Title: RHTO_04355, Glutamate carboxypeptidase II, Rhodotorula toruloides [M7WNZ1]

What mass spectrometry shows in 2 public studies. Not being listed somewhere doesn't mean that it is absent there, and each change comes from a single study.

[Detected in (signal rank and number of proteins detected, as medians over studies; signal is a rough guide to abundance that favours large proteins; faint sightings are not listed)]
  cultured cells; no. 1200 of 3000 (2 studies, 910 to 1400)

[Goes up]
  Rhodotorula toruloides CBS 14 cells grown in batch bioreactor cultures under nitrogen limitation; xylose vs glucose as sole carbon source: 1.8× (n=3)
  Rhodotorula toruloides cells grown on xylose in batch bioreactors; 120 h stationary phase vs 48 h exponential phase: 2.2× (n=3)
  Rhodotorula toruloides cells grown on xylose in batch bioreactors; 168 h late stationary phase vs 48 h exponential phase: 2.2× (n=3)
  Rhodotorula toruloides cells grown on xylose in batch bioreactors; adapted strain with 20 mmol/L H2O2 (171 h) vs parental strain without H2O2 (168 h), both in late stationary phase: 1.7× (n=3)